Sus scrofa NDUFB1 (NADH dehydrogenase [ubiquinone] 1 beta subcomplex subunit 1)

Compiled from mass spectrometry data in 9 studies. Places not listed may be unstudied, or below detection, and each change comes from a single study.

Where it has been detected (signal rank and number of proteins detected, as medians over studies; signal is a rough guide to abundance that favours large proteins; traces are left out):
  heart left ventricle	rank 460 of 2400 (2 studies, 400 to 530)
  heart	rank 480 of 2400 (1 study)
  longissimus dorsi muscle	rank 1400 of 5100 (1 study)
  skeletal muscle	rank 1100 of 3000 (1 study)
  caudate nucleus	rank 1800 of 5100 (1 study)
  pancreas	rank 2400 of 6500 (2 studies, 1000 to 3800)
  pancreatic ductal organoids	rank 3000 of 8300 (1 study)
  cerebral cortex	rank 2700 of 4600 (1 study)

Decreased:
  longissimus dorsi muscle of small-body Lijiang pigs; 6 months vs 0 months old, small-body Lijiang pigs: 2x (n=3)